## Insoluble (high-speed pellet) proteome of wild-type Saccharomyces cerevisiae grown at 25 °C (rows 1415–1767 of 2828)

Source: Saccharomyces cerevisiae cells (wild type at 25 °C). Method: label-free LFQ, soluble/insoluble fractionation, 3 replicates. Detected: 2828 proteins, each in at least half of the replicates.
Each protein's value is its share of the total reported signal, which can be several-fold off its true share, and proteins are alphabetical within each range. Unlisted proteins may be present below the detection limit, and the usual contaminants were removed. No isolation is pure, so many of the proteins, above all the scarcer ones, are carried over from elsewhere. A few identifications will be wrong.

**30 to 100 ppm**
  ACL4 Assembly chaperone of RPL4 — usual location: cytoplasm and nucleus
  ALE1 Lysophospholipid acyltransferase — usual location: endoplasmic reticulum
  ARC18 Actin-related protein 2/3 complex subunit 3 — usual location: cytoplasm and cytoskeleton
  ARI1 NADPH-dependent aldehyde reductase ARI1 — usual location: cytoplasm and nucleus
  ATM1 Iron-sulfur clusters transporter ATM1, mitochondrial — usual location: mitochondrion
  AVL9 Late secretory pathway protein AVL9 — usual location: cytoplasm
  AVT1 Vacuolar amino acid transporter 1 — usual location: vacuole
  CDC37 Hsp90 co-chaperone Cdc37 — usual location: cytoplasm
  CHO1 CDP-diacylglycerol--serine O-phosphatidyltransferase — usual location: microsome membrane and endoplasmic reticulum
  COX13 Cytochrome c oxidase subunit 13, mitochondrial — usual location: mitochondrion
  CRH1 Congo red hypersensitive protein 1 — usual location: secreted and cell wall
  CSL4 Exosome complex component CSL4 — usual location: cytoplasm and nucleus
  ERV41 ER-derived vesicles protein ERV41 — usual location: endoplasmic reticulum and Golgi
  FCF2 rRNA-processing protein FCF2 — usual location: nucleus and nucleolus
  FCY1 Cytosine deaminase — usual location: cytoplasm and nucleus
  FMP52 Protein FMP52, mitochondrial — usual location: mitochondrion
  GLC8 Protein GLC8
  GUT2 Glycerol-3-phosphate dehydrogenase, mitochondrial — usual location: mitochondrion
  HAM1 Inosine triphosphate pyrophosphatase — usual location: cytoplasm and nucleus
  HEM2 Delta-aminolevulinic acid dehydratase
  HEM3 Porphobilinogen deaminase
  HMF1 Protein HMF1 — usual location: cytoplasm and nucleus
  HSP78 Heat shock protein 78, mitochondrial — usual location: mitochondrion
  IMG1 Large ribosomal subunit protein bL19m — usual location: mitochondrion
  IMO32 Probable alcohol acetyltransferase — usual location: mitochondrion
  ISC1 Inositol phosphosphingolipids phospholipase C — usual location: endoplasmic reticulum and mitochondrion
  KEI1 Inositol phosphorylceramide synthase regulatory subunit KEI1 — usual location: Golgi
  KEL1 Kelch repeat-containing protein 1
  LCP5 U3 small nucleolar ribonucleoprotein protein LCP5 — usual location: nucleus and nucleolus
  LEO1 RNA polymerase-associated protein LEO1 — usual location: nucleus and nucleoplasm
  LHS1 Heat shock protein 70 homolog LHS1 — usual location: endoplasmic reticulum
  LOS1 Exportin-T — usual location: nucleus and cytoplasm
  MCM7 DNA replication licensing factor MCM7 — usual location: cytoplasm and nucleus
  MCX1 ATP-dependent clpX-like chaperone, mitochondrial — usual location: mitochondrion
  MEF1 Elongation factor G, mitochondrial — usual location: mitochondrion
  MNS1 Endoplasmic reticulum mannosyl-oligosaccharide 1,2-alpha-mannosidase — usual location: endoplasmic reticulum
  MRI1 Methylthioribose-1-phosphate isomerase — usual location: cytoplasm and nucleus
  MRPL8 Large ribosomal subunit protein bL17m — usual location: mitochondrion
  MRPS35 Small ribosomal subunit protein mS45 — usual location: mitochondrion
  MRPS5 Small ribosomal subunit protein uS5m — usual location: mitochondrion
  NBR9 Endonuclease NBR9 — usual location: cytoplasm
  NDC1 Nucleoporin NDC1 — usual location: nucleus and nuclear pore complex
  NPL6 Chromatin structure-remodeling complex subunit RSC7 — usual location: nucleus
  NUP82 Nucleoporin NUP82 — usual location: nucleus and nuclear pore complex
  NUP85 Nucleoporin NUP85 — usual location: nucleus and nuclear pore complex
  PAM18 Mitochondrial import inner membrane translocase subunit TIM14 — usual location: mitochondrion
  PEP5 E3 ubiquitin-protein ligase PEP5 — usual location: vacuole
  PHO90 Low-affinity phosphate transporter PHO90 — usual location: membrane
  PPT1 Serine/threonine-protein phosphatase T — usual location: nucleus
  PTK2 Serine/threonine-protein kinase PTK2/STK2 — usual location: nucleus and cytoplasm
  RAI1 Decapping nuclease RAI1 — usual location: nucleus
  RDI1 Rho GDP-dissociation inhibitor — usual location: cytoplasm
  RER2 Dehydrodolichyl diphosphate synthase complex subunit RER2 — usual location: endoplasmic reticulum
  RFC4 Replication factor C subunit 4 — usual location: nucleus
  RPB8 DNA-directed RNA polymerases I, II, and III subunit RPABC3 — usual location: nucleus
  RPC53 DNA-directed RNA polymerase III subunit RPC4 — usual location: nucleus
  RRP46 Exosome complex component RRP46 — usual location: cytoplasm and nucleus
  RSC58 Chromatin structure-remodeling complex protein RSC58 — usual location: nucleus
  RSC6 Chromatin structure-remodeling complex protein RSC6 — usual location: nucleus
  RTT10 tRNA (34-2'-O)-methyltransferase regulator RTT10 — usual location: cytoplasm and endosome
  SEC65 Signal recognition particle subunit SEC65 — usual location: cytoplasm
  SED4 Putative guanine nucleotide-exchange factor SED4 — usual location: endoplasmic reticulum and Golgi
  SGN1 RNA-binding protein SGN1 — usual location: cytoplasm
  SHE3 SWI5-dependent HO expression protein 3 — usual location: endoplasmic reticulum
  SNG1 Nitrosoguanidine resistance protein SNG1 — usual location: membrane
  SOL4 6-phosphogluconolactonase 4 — usual location: cytoplasm
  SRP14 Signal recognition particle subunit SRP14 — usual location: cytoplasm and nucleus
  STE20 Serine/threonine-protein kinase STE20 — usual location: cytoplasm and nucleus
  SUA7 Transcription initiation factor IIB — usual location: nucleus
  TOP1 DNA topoisomerase 1 — usual location: nucleus and nucleolus
  TPO1 Polyamine transporter 1 — usual location: cell membrane
  TRM7 tRNA (cytidine(32)/guanosine(34)-2'-O)-methyltransferase — usual location: cytoplasm
  TRM8 tRNA (guanine-N(7)-)-methyltransferase — usual location: nucleus
  TSR2 Pre-rRNA-processing protein TSR2 — usual location: cytoplasm and nucleus
  TVP18 Golgi apparatus membrane protein TVP18 — usual location: Golgi
  TWF1 Twinfilin-1 — usual location: cytoplasm and cytoskeleton
  UBC13 Ubiquitin-conjugating enzyme E2 13
  UBC4 Ubiquitin-conjugating enzyme E2 4
  YBL036C Pyridoxal phosphate homeostasis protein — usual location: cytoplasm and nucleus
  YCR016W Uncharacterized protein YCR016W
  YGR210C Uncharacterized GTP-binding protein YGR210C
  YHR045W Putative uncharacterized protein YHR045W — usual location: membrane
  YKL100C Probable intramembrane protease YKL100C — usual location: membrane and endoplasmic reticulum
  YMR178W Uncharacterized protein YMR178W

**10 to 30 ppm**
  AIM14 Probable metalloreductase AIM14 — usual location: membrane
  AIM18 Altered inheritance of mitochondria protein 18, mitochondrial — usual location: mitochondrion
  ALG11 GDP-Man:Man(3)GlcNAc(2)-PP-Dol alpha-1,2-mannosyltransferase — usual location: endoplasmic reticulum
  ALR1 Magnesium transporter ALR1 — usual location: cell membrane
  ALT1 Alanine aminotransferase, mitochondrial — usual location: mitochondrion
  APD1 Actin patches distal protein 1 — usual location: cytoplasm and nucleus
  APE1 Vacuolar aminopeptidase 1 — usual location: vacuole
  APE4 Aspartyl aminopeptidase 4 — usual location: cytoplasm and vacuole
  APM3 AP-3 complex subunit mu — usual location: Golgi and cytoplasmic vesicle membrane
  ARD1 N-terminal acetyltransferase A complex catalytic subunit ARD1 — usual location: cytoplasm
  ARG3 Ornithine carbamoyltransferase — usual location: cytoplasm
  ARP7 Actin-related protein 7 — usual location: nucleus
  ATG33 Autophagy-related protein 33 — usual location: mitochondrion
  BCP1 Protein BCP1 — usual location: cytoplasm and nucleus
  BEM1 Bud emergence protein 1 — usual location: cytoplasm and cytoskeleton
  BET3 Trafficking protein particle complex subunit BET3 — usual location: Golgi and endoplasmic reticulum
  BOI2 BEM1-interacting protein 2 — usual location: bud and bud neck
  BUD23 18S rRNA (guanine(1575)-N(7))-methyltransferase — usual location: cytoplasm and nucleus
  CAB2 Phosphopantothenate--cysteine ligase CAB2 — usual location: cytoplasm and nucleus
  CBC2 Nuclear cap-binding protein subunit 2 — usual location: nucleus and cytoplasm
  CBP6 Cytochrome B pre-mRNA-processing protein 6 — usual location: mitochondrion
  CDC1 Cell division control protein 1 — usual location: membrane
  CDC50 Phospholipid-transporting ATPase accessory subunit CDC50 — usual location: Golgi and late endosome membrane
  CDC53 Cell division control protein 53 — usual location: cytoplasm and nucleus
  CEX1 Cytoplasmic export protein 1 — usual location: cytoplasm
  CGI121 EKC/KEOPS complex subunit CGI121 — usual location: nucleus and chromosome
  CHD1 Chromo domain-containing protein 1 — usual location: nucleus
  CIS3 Cell wall mannoprotein CIS3 — usual location: secreted and cell wall
  CKB1 Casein kinase II subunit beta
  CKB2 Casein kinase II subunit beta'
  CMP2 Serine/threonine-protein phosphatase 2B catalytic subunit A2
  COQ6 Ubiquinone biosynthesis monooxygenase COQ6, mitochondrial — usual location: mitochondrion
  CPP1 Lipid-anchored plasma membrane protein CPP1 — usual location: cell membrane
  CSG2 Mannosyl phosphorylinositol ceramide synthase regulatory protein CSG2 — usual location: endoplasmic reticulum
  CUE5 Ubiquitin-binding protein CUE5 — usual location: cytoplasm
  DAP2 Dipeptidyl aminopeptidase B — usual location: vacuole
  DBP7 ATP-dependent RNA helicase DBP7 — usual location: nucleus and nucleolus
  DCW1 Mannan endo-1,6-alpha-mannosidase DCW1 — usual location: cell membrane
  DDI1 DNA damage-inducible protein 1 — usual location: cytoplasm and cell membrane
  DIG1 Down-regulator of invasive growth 1 — usual location: nucleus
  DJP1 DnaJ-like protein 1 — usual location: cytoplasm
  DLD2 D-2-hydroxyglutarate--pyruvate transhydrogenase DLD2 — usual location: mitochondrion
  DOT5 Peroxiredoxin DOT5 — usual location: nucleus and chromosome
  DRS2 Phospholipid-transporting ATPase DRS2 — usual location: Golgi and endosome membrane
  DSL1 Protein transport protein DSL1 — usual location: endoplasmic reticulum
  DUT1 Deoxyuridine 5'-triphosphate nucleotidohydrolase
  EBS1 Nonsense-mediated mRNA decay factor EBS1 — usual location: nucleus and chromosome
  EFR3 Protein EFR3
  END3 Actin cytoskeleton-regulatory complex protein END3 — usual location: cell membrane and endosome membrane
  ENT1 Epsin-1 — usual location: cytoplasm and membrane
  ENT3 Epsin-3 — usual location: cytoplasm and Golgi
  EPT1 Choline/ethanolaminephosphotransferase 1 — usual location: Golgi
  ERJ5 ER-localized J domain-containing protein 5 — usual location: endoplasmic reticulum
  ERP4 Protein ERP4 — usual location: endoplasmic reticulum
  ERV2 FAD-linked sulfhydryl oxidase ERV2 — usual location: endoplasmic reticulum
  ESF2 Pre-rRNA-processing protein ESF2 — usual location: nucleus and nucleolus
  EXG2 Glucan 1,3-beta-glucosidase 2 — usual location: cell membrane
  EXO70 Exocyst complex component EXO70 — usual location: cytoplasmic vesicle and secretory vesicle
  EXO84 Exocyst complex component EXO84 — usual location: cytoplasmic vesicle and secretory vesicle
  FDC1 Ferulic acid decarboxylase 1 — usual location: cytoplasm
  FET4 Low-affinity Fe(2+) transport protein — usual location: membrane
  FIS1 Mitochondrial fission 1 protein — usual location: mitochondrion
  FLC3 Putative flavin carrier protein 3 — usual location: endoplasmic reticulum
  FMP10 Uncharacterized mitochondrial membrane protein FMP10 — usual location: mitochondrion
  FMP42 Protein FMP42 — usual location: vacuole
  FPS1 Glycerol uptake/efflux facilitator protein — usual location: membrane
  FUN30 ATP-dependent helicase FUN30 — usual location: nucleus and chromosome
  GAA1 GPI transamidase component GAA1 — usual location: endoplasmic reticulum
  GAL2 Galactose transporter — usual location: membrane
  GCV1 Aminomethyltransferase, mitochondrial — usual location: mitochondrion
  GEA1 ARF guanine-nucleotide exchange factor 1 — usual location: cytoplasm and cytosol
  GIM5 Prefoldin subunit 5
  GIP3 GLC7-interacting protein 3 — usual location: cytoplasm and endoplasmic reticulum
  GRE2 NADPH-dependent methylglyoxal reductase GRE2 — usual location: cytoplasm and nucleus
  GRX1 Glutaredoxin-1 — usual location: cytoplasm and nucleus
  GRX6 Monothiol glutaredoxin-6 — usual location: vacuole
  GUP1 Membrane-bound O-acyltransferase GUP1 — usual location: cell membrane and endoplasmic reticulum
  HBS1 Elongation factor 1 alpha-like protein — usual location: cytoplasm
  HEL2 E3 ubiquitin-protein ligase HEL2 — usual location: cytoplasm
  HIP1 Histidine permease — usual location: membrane
  HMG2 3-hydroxy-3-methylglutaryl-coenzyme A reductase 2 — usual location: endoplasmic reticulum and nucleus
  HPR1 THO complex subunit HPR1 — usual location: nucleus
  IMG2 Large ribosomal subunit protein mL49 — usual location: mitochondrion
  INP54 Phosphatidylinositol 4,5-bisphosphate 5-phosphatase INP54 — usual location: endoplasmic reticulum
  JNM1 Nuclear migration protein JNM1 — usual location: cytoplasm and cytoskeleton
  JSN1 Protein JSN1
  KAP122 Importin beta-like protein KAP122 — usual location: nucleus
  KEL3 Kelch repeat-containing protein 3
  KIN2 Serine/threonine-protein kinase KIN2 — usual location: cytoplasm and cell membrane
  KTI12 Protein KTI12 — usual location: cytoplasm and nucleus
  LAP2 Leucine aminopeptidase 2 — usual location: cytoplasm and nucleus
  LEU9 2-isopropylmalate synthase 2, mitochondrial — usual location: mitochondrion
  LOA1 Lysophosphatidic acid:oleoyl-CoA acyltransferase 1 — usual location: lipid droplet and endoplasmic reticulum
  LRP1 Exosome complex protein LRP1 — usual location: nucleus
  LSM5 LSM complex subunit LSM5 — usual location: nucleus and nucleolus
  MAM3 Protein MAM3 — usual location: vacuole
  MCA1 Metacaspase-1 — usual location: cytoplasm and nucleus
  MCM6 DNA replication licensing factor MCM6 — usual location: nucleus
  MET22 3'(2'),5'-bisphosphate nucleotidase — usual location: cytoplasm and nucleus
  MET7 Folylpolyglutamate synthase — usual location: mitochondrion and cytoplasm
  MGM1 Dynamin-like GTPase MGM1, mitochondrial — usual location: mitochondrion
  MGR2 Protein MGR2 — usual location: membrane
  MGR3 Mitochondrial inner membrane i-AAA protease supercomplex subunit MGR3 — usual location: mitochondrion
  MLP1 Protein MLP1 — usual location: nucleus and nuclear pore complex
  MNP1 Large ribosomal subunit protein bL12m — usual location: mitochondrion
  MON2 Protein MON2 — usual location: Golgi
  MPD2 Protein disulfide isomerase MPD2 — usual location: endoplasmic reticulum
  MRN1 RNA-binding protein MRN1 — usual location: cytoplasm
  MRP1 Small ribosomal subunit protein mS43 — usual location: mitochondrion
  MRP13 Small ribosomal subunit protein mS27 — usual location: mitochondrion
  MRP20 Large ribosomal subunit protein uL23m — usual location: mitochondrion
  MRP7 Large ribosomal subunit protein bL27m — usual location: mitochondrion
  MRPL11 Large ribosomal subunit protein uL10m — usual location: mitochondrion
  MRPL15 Large ribosomal subunit protein mL57 — usual location: mitochondrion
  MRPL17 Large ribosomal subunit protein mL46 — usual location: mitochondrion
  MRPL24 Large ribosomal subunit protein bL28m — usual location: mitochondrion
  MRPL7 Large ribosomal subunit protein uL5m — usual location: mitochondrion
  MSH2 DNA mismatch repair protein MSH2 — usual location: nucleus
  MSN5 Protein MSN5
  MSP1 Outer mitochondrial transmembrane helix translocase — usual location: mitochondrion and peroxisome
  NAB3 Nuclear polyadenylated RNA-binding protein 3 — usual location: nucleus and nucleoplasm
  NAM9 Small ribosomal subunit protein uS4m — usual location: mitochondrion
  NBA1 Protein NBA1 — usual location: bud neck and cytoplasm
  NCA2 Nuclear control of ATPase protein 2 — usual location: mitochondrion
  NFU1 NifU-like protein, mitochondrial — usual location: mitochondrion
  NMT1 Glycylpeptide N-tetradecanoyltransferase — usual location: cytoplasm
  NPL4 Nuclear protein localization protein 4 — usual location: cytoplasm and perinuclear region
  NUP1 Nucleoporin NUP1 — usual location: nucleus and nuclear pore complex
  NUT1 Mediator of RNA polymerase II transcription subunit 5 — usual location: nucleus
  OM45 Mitochondrial outer membrane protein OM45 — usual location: mitochondrion
  OPT1 Oligopeptide transporter 1 — usual location: cell membrane
  ORM2 Protein ORM2 — usual location: endoplasmic reticulum
  OSH2 Oxysterol-binding protein homolog 2 — usual location: cell membrane and endoplasmic reticulum
  OSH3 Oxysterol-binding protein homolog 3 — usual location: cytoplasm and endoplasmic reticulum
  OSH6 Oxysterol-binding protein homolog 6 — usual location: cytoplasm and cell membrane
  OSH7 Oxysterol-binding protein homolog 7 — usual location: cytoplasm and cell membrane
  PBA1 Proteasome chaperone 1 — usual location: cytoplasm
  PET123 Small ribosomal subunit protein mS26 — usual location: mitochondrion
  PET8 Putative mitochondrial carrier protein PET8 — usual location: mitochondrion
  PEX14 Peroxisomal membrane protein PEX14 — usual location: peroxisome
  PEX3 Peroxisomal biogenesis factor 3 — usual location: peroxisome
  PGC1 Phosphatidylglycerol phospholipase C — usual location: mitochondrion and lipid droplet
  PHO3 Constitutive acid phosphatase
  PIM1 Lon protease homolog, mitochondrial — usual location: mitochondrion
  PMT6 Dolichyl-phosphate-mannose--protein mannosyltransferase 6 — usual location: endoplasmic reticulum
  PNS1 Protein PNS1 — usual location: cell membrane
  POL12 DNA polymerase alpha subunit B — usual location: nucleus
  PRK1 Actin-regulating kinase PRK1 — usual location: cytoplasm and cytoskeleton
  PRP19 Pre-mRNA-processing factor 19 — usual location: nucleus
  PRS4 Ribose-phosphate pyrophosphokinase 4 — usual location: cytoplasm
  PSP2 Protein PSP2 — usual location: cytoplasm and p-body
  PTC3 Protein phosphatase 2C homolog 3 — usual location: cytoplasm and nucleus
  PTI1 Protein PTI1 — usual location: nucleus
  RCF1 Respiratory supercomplex factor 1, mitochondrial — usual location: mitochondrion
  RCK2 Serine/threonine-protein kinase RCK2 — usual location: cytoplasm
  REE1 Regulation of enolase protein 1 — usual location: cytoplasm
  REH1 Cytoplasmic 60S subunit biogenesis factor REH1 — usual location: cytoplasm
  REP1 Partitioning protein REP1 — usual location: nucleus
  REP2 Partitioning protein REP2 — usual location: nucleus
  RET3 Coatomer subunit zeta — usual location: cytoplasm and Golgi
  RFC1 Replication factor C subunit 1 — usual location: nucleus
  RFT1 Man(5)GlcNAc(2)-PP-dolichol translocation protein RFT1 — usual location: endoplasmic reticulum
  RIA1 Ribosome assembly protein 1 — usual location: cytoplasm
  RMD9 RNA-binding protein RMD9, mitochondrial — usual location: mitochondrion
  RMT2 Protein arginine N-methyltransferase 2 — usual location: cytoplasm and nucleus
  RNA15 mRNA 3'-end-processing protein RNA15 — usual location: nucleus
  RNT1 Ribonuclease 3
  RPC37 DNA-directed RNA polymerase III subunit RPC5 — usual location: nucleus
  RPE1 Ribulose-phosphate 3-epimerase — usual location: cytoplasm
  RPL37B Large ribosomal subunit protein eL37B — usual location: cytoplasm
  RRF1 Ribosome-recycling factor, mitochondrial — usual location: mitochondrion
  RRP14 Ribosomal RNA-processing protein 14 — usual location: nucleus and nucleolus
  RRP17 Ribosomal RNA-processing protein 17 — usual location: nucleus and nucleolus
  RRP7 Ribosomal RNA-processing protein 7 — usual location: nucleus and nucleolus
  RSA3 Ribosome assembly protein 3 — usual location: nucleus and nucleolus
  RSM25 Small ribosomal subunit protein mS23 — usual location: mitochondrion
  RTS1 Serine/threonine-protein phosphatase 2A 56 kDa regulatory subunit delta isoform — usual location: cytoplasm and nucleus
  RTT102 Regulator of Ty1 transposition protein 102 — usual location: nucleus
  RTT103 Regulator of Ty1 transposition protein 103 — usual location: nucleus
  SAM37 Sorting assembly machinery 37 kDa subunit — usual location: mitochondrion
  SAM50 Sorting assembly machinery 50 kDa subunit — usual location: mitochondrion
  SCH9 Serine/threonine-protein kinase SCH9
  SCM4 Protein SCM4 — usual location: membrane
  SCO1 Protein SCO1, mitochondrial — usual location: mitochondrion
  SDH4 Succinate dehydrogenase [ubiquinone] cytochrome b small subunit, mitochondrial — usual location: mitochondrion
  SDS22 Protein phosphatase 1 regulatory subunit SDS22 — usual location: nucleus
  SDS23 Protein SDS23 — usual location: cytoplasm and nucleus
  SEC3 Exocyst complex component SEC3
  SEC72 Translocation protein SEC72 — usual location: cytoplasm
  SER2 Phosphoserine phosphatase
  SFH1 Chromatin structure-remodeling complex subunit SFH1 — usual location: nucleus
  SFM1 Protein arginine N-methyltransferase SFM1 — usual location: cytoplasm
  SHE2 SWI5-dependent HO expression protein 2 — usual location: cytoplasm and nucleus
  SKP1 Suppressor of kinetochore protein 1 — usual location: cytoplasm and nucleus
  SLF1 Protein SLF1
  SLG1 Protein SLG1 — usual location: cell membrane
  SLM1 Phosphatidylinositol 4,5-bisphosphate-binding protein SLM1 — usual location: cell membrane
  SMC1 Structural maintenance of chromosomes protein 1 — usual location: nucleus and chromosome
  SMF3 Iron transporter SMF3 — usual location: vacuole and endoplasmic reticulum
  SMM1 tRNA-dihydrouridine(20) synthase [NAD(P)+] — usual location: cytoplasm and nucleus
  SMT3 Ubiquitin-like protein SMT3
  SNF7 Vacuolar-sorting protein SNF7 — usual location: cytoplasm and endosome membrane
  SPB4 ATP-dependent rRNA helicase SPB4 — usual location: nucleus and nucleolus
  SPC1 Signal peptidase complex subunit 1 — usual location: endoplasmic reticulum
  SRP21 Signal recognition particle subunit SRP21 — usual location: cytoplasm and nucleus
  SUM1 Suppressor of mar1-1 protein — usual location: nucleus
  SWD2 COMPASS component SWD2 — usual location: nucleus and chromosome
  SWI5 Transcriptional factor SWI5 — usual location: nucleus and cytoplasm
  SYO1 Synchronized import protein 1 — usual location: cytoplasm and nucleus
  TAF10 SAGA complex/transcription factor TFIID complex subunit TAF10 — usual location: nucleus
  TAF4 Transcription initiation factor TFIID subunit 4 — usual location: nucleus
  TAT1 Valine/tyrosine/tryptophan amino-acid permease 1 — usual location: membrane
  TDH2 Glyceraldehyde-3-phosphate dehydrogenase 2 — usual location: cytoplasm
  TFA2 Transcription initiation factor IIE subunit beta — usual location: nucleus
  TGL1 Sterol esterase TGL1 — usual location: lipid droplet and membrane
  TLG2 t-SNARE affecting a late Golgi compartment protein 2 — usual location: Golgi and endosome membrane
  TOM1 E3 ubiquitin-protein ligase TOM1 — usual location: nucleus and nucleolus
  TOP2 DNA topoisomerase 2 — usual location: nucleus
  TOS1 Probable circularly permuted 1,3-beta-glucanase TOS1 — usual location: secreted and cell wall
  TPO3 Polyamine transporter 3 — usual location: cell membrane
  TRM112 Multifunctional methyltransferase subunit TRM112 — usual location: cytoplasm and nucleus
  TRM2 tRNA (uracil(54)-C(5))-methyltransferase
  TRM82 tRNA (guanine-N(7)-)-methyltransferase non-catalytic subunit TRM82 — usual location: nucleus
  TRP4 Anthranilate phosphoribosyltransferase
  TRS31 Trafficking protein particle complex subunit 31 — usual location: Golgi and endoplasmic reticulum
  TRZ1 Ribonuclease Z — usual location: cytoplasm and nucleus
  TSR3 18S rRNA aminocarboxypropyltransferase — usual location: cytoplasm and nucleus
  TY1B-PL/TY1B-LR2 Transposon Ty1-PL Gag-Pol polyprotein — usual location: cytoplasm and nucleus
  TY1B-PR2/TY1B-ML1/TY1B-DR5 Transposon Ty1-PR2 Gag-Pol polyprotein — usual location: cytoplasm and nucleus
  TYR1 Prephenate dehydrogenase [NADP(+)]
  UBC1 Ubiquitin-conjugating enzyme E2 1
  UBP10 Ubiquitin carboxyl-terminal hydrolase 10 — usual location: nucleus and chromosome
  UBX4 UBX domain-containing protein 4 — usual location: nucleus and cytoplasm
  UFD1 Ubiquitin fusion degradation protein 1
  UFD2 E4 ubiquitin-protein ligase UFD2 — usual location: cytoplasm and nucleus
  URA1 Dihydroorotate dehydrogenase (fumarate) — usual location: cytoplasm
  USA1 U1 SNP1-associating protein 1 — usual location: endoplasmic reticulum
  VAR1 Small ribosomal subunit protein uS3m — usual location: mitochondrion
  VMA7 V-type proton ATPase subunit F — usual location: vacuole
  VPH2 Vacuolar ATPase assembly integral membrane protein VPH2 — usual location: endoplasmic reticulum
  VPS29 Vacuolar protein sorting-associated protein 29
  VPS30 Vacuolar protein sorting-associated protein 30 — usual location: endosome membrane and vacuole
  VPS45 Vacuolar protein sorting-associated protein 45 — usual location: cytoplasm and vacuole
  VPS74 Vacuolar protein sorting-associated protein 74 — usual location: Golgi
  VTC3 Vacuolar transporter chaperone 3 complex subunit 3 — usual location: vacuole and cytoplasm
  XDJ1 DnaJ protein homolog XDJ1 — usual location: mitochondrion
  YCL012C UPF0357 protein YCL012C
  YGL039W Putative uncharacterized oxidoreductase YGL039W
  YGR117C Uncharacterized protein YGR117C
  YGR283C Putative methyltransferase YGR283C — usual location: nucleus and nucleolus
  YIP4 Protein YIP4 — usual location: Golgi
  YIP5 Protein YIP5 — usual location: membrane
  YJL055W LOG family protein YJL055W
  YKL033W-A Probable pseudouridine-5'-phosphatase YKL033W-A
  YKR018C IML2-like protein YKR018C — usual location: cytoplasm and nucleus
  YLR257W Uncharacterized protein YLR257W — usual location: cytoplasm
  YML131W Uncharacterized membrane protein YML131W — usual location: membrane
  YMR102C WD repeat-containing protein YMR102C
  YMR124W Uncharacterized protein YMR124W
  YMR310C Putative methyltransferase YMR310C — usual location: nucleus
  YNL115C Uncharacterized vacuolar membrane protein YNL115C — usual location: vacuole
  YOR283W Broad-specificity phosphatase YOR283W — usual location: cytoplasm and nucleus
  YPK9 Vacuolar cation-transporting ATPase YPK9 — usual location: vacuole
  YPL245W Uncharacterized protein YPL245W — usual location: cytoplasm and nucleus
  YPP1 Cargo-transport protein YPP1 — usual location: cytoplasmic granule and cell membrane
  YPS1 Aspartic proteinase 3 — usual location: cell membrane
  YPT32 GTP-binding protein YPT32/YPT11 — usual location: Golgi
  YPT6 GTP-binding protein YPT6 — usual location: cell membrane
  YSP2 Membrane-anchored lipid-binding protein YSP2 — usual location: mitochondrion and endoplasmic reticulum